# E3 ubiquitin-protein ligase TRIM62 (Trim62) in Mus musculus

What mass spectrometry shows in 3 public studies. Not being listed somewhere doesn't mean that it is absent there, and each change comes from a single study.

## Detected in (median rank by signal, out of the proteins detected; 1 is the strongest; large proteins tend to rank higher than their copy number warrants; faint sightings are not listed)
primary neurons: no. 4600 of 9200 (1 study)

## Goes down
EpCAM+ colonic epithelial cells sorted from distal colon of C57BL/6 mice; wild-type C. rodentium-attached cells (6 dpi) vs uninfected: 2.7-fold (n=3)
EpCAM+ colonic epithelial cells sorted from distal colon of C57BL/6 mice; CRM12 C. rodentium-attached cells (6 dpi) vs uninfected: 2.8-fold (n=3)
intestinal epithelial cells isolated from the colon of mice; wild-type Citrobacter rodentium infection vs uninfected: 1.4-fold (n=2)

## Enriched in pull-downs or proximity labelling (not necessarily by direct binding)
biotinylated proteins captured from hippocampal CA1 pyramidal neurons of mice; Homer1 intrabody-TurboID vs control TurboID: quantified only in Homer1-TurboID (n=4)